== Mus musculus Cxcl13 (C-X-C motif chemokine 13) ==

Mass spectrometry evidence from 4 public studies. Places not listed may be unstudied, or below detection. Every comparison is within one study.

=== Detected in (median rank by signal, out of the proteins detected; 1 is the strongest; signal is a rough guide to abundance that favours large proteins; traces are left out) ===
* peritoneal macrophages — no. 1300 of 6800 (1 study)
* peritoneal exudate cells — no. 2300 of 4700 (1 study)
* peritoneal mast cells — no. 2500 of 4700 (1 study)
* thoracic aorta — no. 4300 of 7900 (1 study)

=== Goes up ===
* imiquimod with vehicle gel vs vehicle gel only, in back skin of adult mice: quantified only in IMQ + vehicle (n=6)

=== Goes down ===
* zileuton vs vehicle gel, both with imiquimod, in back skin of adult mice: 2.3x (n=6)
* cligosiban vs vehicle gel, both with imiquimod, in back skin of adult mice: 1.8x (n=6)
* anti-IL-17RA antibody vs vehicle gel, both with imiquimod, in back skin of adult mice: 2.3x (n=6)